# Saccharomyces cerevisiae GPT2, Glycerol-3-phosphate O-acyltransferase 2

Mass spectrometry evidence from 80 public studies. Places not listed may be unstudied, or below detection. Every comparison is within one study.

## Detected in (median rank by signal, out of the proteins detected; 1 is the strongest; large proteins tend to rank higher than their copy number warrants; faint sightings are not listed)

- meiotic cells [no. 710 of 2600 (1 study)]
- colonies [no. 1000 of 2500 (1 study)]
- cultured cells [no. 1300 of 3400 (58 studies, middle half 900 to 1800)]

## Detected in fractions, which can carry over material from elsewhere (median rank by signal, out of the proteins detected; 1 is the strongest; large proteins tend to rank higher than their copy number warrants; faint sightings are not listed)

- cultured cells, ER membranes, Rtn1 immunoisolation [no. 61 of 1600 (1 study)]
- cultured cells, ER membranes, Elo3 immunoisolation [no. 98 of 2100 (1 study)]
- cultured cells, vacuolar membrane [no. 170 of 2600 (1 study)]
- cultured cells, vacuoles [no. 180 of 1600 (4 studies, 140 to 460)]
- cultured cells, carbonate-washed membranes [no. 280 of 2900 (1 study)]
- cultured cells, nucleus [no. 400 of 3400 (1 study)]
- cultured cells, mitochondria [no. 580 of 2900 (4 studies, 330 to 1100)]
- cultured cells, crude membranes [no. 820 of 3500 (1 study)]
- cultured cells, 6,000 g pellet [no. 1000 of 4000 (1 study)]

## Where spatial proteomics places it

- endoplasmic reticulum [yeast cells]

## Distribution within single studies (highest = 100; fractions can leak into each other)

- fractions of cultured cells: ER membranes, Rtn1 immunoisolation 100, carbonate-washed membranes 17, crude membranes 7, whole 3
- fractions of cultured cells: 6,000 g pellet 100, 3,000 g pellet 85, 1,000 g pellet 78, 12,000 g pellet 43, down to 24,000 g pellet 11

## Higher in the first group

- tunicamycin (4 h) vs untreated [wild-type Saccharomyces cerevisiae cells grown in SCD medium]: 2.2-fold (n=4)
- tunicamycin (4 h) vs untreated, in rpn4 deletion cells [wild-type Saccharomyces cerevisiae cells grown in SCD medium]: 2.2-fold (n=4)
- ups1Δ vs wild type [Saccharomyces cerevisiae cells grown in synthetic complete glucose medium]: 1.6-fold (n=4)
- 37 °C for 60 min vs 25 °C, wild type [Saccharomyces cerevisiae cells]: 1.9-fold (n=3)
- 41°C for 4 h vs 25°C, in wild-type [Saccharomyces cerevisiae BY4741 cells grown in YPD]: 1.8-fold (n=3)
- 2 h glycerol at 37°C vs glucose, wild type [Saccharomyces cerevisiae BY4741 cells]: 3-fold (n=4)
- ethanol vs glucose as carbon source, wild type [Saccharomyces cerevisiae cells]: 6.8-fold (n=4)
- oleate vs glucose as carbon source [whole cells of Saccharomyces cerevisiae strain BY4741]: 2.4-fold (n=4)

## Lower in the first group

- nitrogen limitation (C/N 30) vs carbon limitation [Saccharomyces cerevisiae chemostat cultures at dilution rate 0.2 per hour]: 1.6-fold (n=2)
- nitrogen limitation (C/N 50) vs carbon limitation [Saccharomyces cerevisiae chemostat cultures at dilution rate 0.2 per hour]: 1.9-fold (n=2)
- nitrogen limitation (C/N 115) vs carbon limitation [Saccharomyces cerevisiae chemostat cultures at dilution rate 0.2 per hour]: 1.9-fold (n=2)
- 2 h recovery vs YPE growth, wild type [Saccharomyces cerevisiae cells]: 1.8-fold (n=3)
- desiccated and rehydrated soluble fraction vs total lysate [clarified lysate of Saccharomyces cerevisiae BY4742 cells from log-phase culture]: 1.8-fold (n=3)

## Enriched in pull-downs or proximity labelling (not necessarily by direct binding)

- His-Hsc82 pull-down vs untagged strain pull-down [cobalt-affinity pull-downs from UV-irradiated Saccharomyces cerevisiae W303 cells]: quantified only in His-Hsc82 WT (n=3)
- Pwp2-GFP pull-down vs GFP alone, both with empty vector [GFP-Trap pull-downs from baker's yeast cells]: 4.1-fold (n=4)
- Pwp2-GFP pull-down vs GFP alone, both with b2-DHFR clogger induced [GFP-Trap pull-downs from baker's yeast cells]: 2.4-fold (n=4)
- Utp18-GFP pull-down vs GFP alone, both with empty vector [GFP-Trap pull-downs from baker's yeast cells]: 2.7-fold (n=4)

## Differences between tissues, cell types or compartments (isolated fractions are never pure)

- Elo3-isolated ER membranes vs whole cell lysate [Saccharomyces cerevisiae cells expressing Elo3 bait grown in SCD complete medium]: 26-fold higher (n=3)
- Rtn1-isolated ER membranes vs whole cell lysate [Saccharomyces cerevisiae cells expressing Rtn1 bait grown in SCD complete medium]: 22-fold higher (n=3)

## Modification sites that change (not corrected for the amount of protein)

- S2 phosphorylation (P36148): nitrogen starvation vs exponential growth, wild type [Saccharomyces cerevisiae wild-type cells grown in synthetic dextrose complete medium]: 1.6-fold higher (n=6)
- S623 phosphorylation (P36148): nitrogen starvation vs exponential growth, wild type [Saccharomyces cerevisiae wild-type cells grown in synthetic dextrose complete medium]: 1.5-fold higher (n=6)
- S632 phosphorylation (P36148): starvation vs exponential growth [Saccharomyces cerevisiae BY4741 cells]: 2.8-fold lower (n=2)
- S651 phosphorylation (P36148): starvation vs exponential growth [Saccharomyces cerevisiae BY4741 cells]: 27-fold higher (n=2)
- S654 phosphorylation (P36148): starvation vs exponential growth [Saccharomyces cerevisiae BY4741 cells]: 11-fold higher (n=2)
- S664 phosphorylation (P36148): 8 days of starvation vs exponential growth, both untreated [Saccharomyces cerevisiae cells grown in SD medium]: quantified only in day 8 untreated (n=3)
- S668 phosphorylation (P36148): rapamycin for 1 h vs untreated, in npr1 deletion cells [Saccharomyces cerevisiae cells grown in synthetic dextrose complete medium]: 1.9-fold higher (n=3)
- S693 phosphorylation (P36148): PKA inhibitor vs untreated, in exponential growth [Saccharomyces cerevisiae cells grown in SD medium]: 1.9-fold higher (n=3)
- S693 phosphorylation (P36148): heat shock vs exponential growth, both untreated [Saccharomyces cerevisiae cells grown in SD medium]: 1.9-fold higher (n=3)
- S720 phosphorylation (P36148): nitrogen starvation vs exponential growth, wild type [Saccharomyces cerevisiae wild-type cells grown in synthetic dextrose complete medium]: 3-fold higher (n=6)
- T692 phosphorylation (P36148): PKA inhibitor vs untreated, in exponential growth [Saccharomyces cerevisiae cells grown in SD medium]: 2.5-fold higher (n=3)
- T692 phosphorylation (P36148): heat shock vs exponential growth, both untreated [Saccharomyces cerevisiae cells grown in SD medium]: 3.4-fold higher (n=3)
- T692 phosphorylation (P36148): starvation vs exponential growth [Saccharomyces cerevisiae BY4741 cells]: 5.2-fold higher (n=2)
- T723 phosphorylation (P36148): nitrogen starvation vs exponential growth, wild type [Saccharomyces cerevisiae wild-type cells grown in synthetic dextrose complete medium]: 3.9-fold higher (n=6)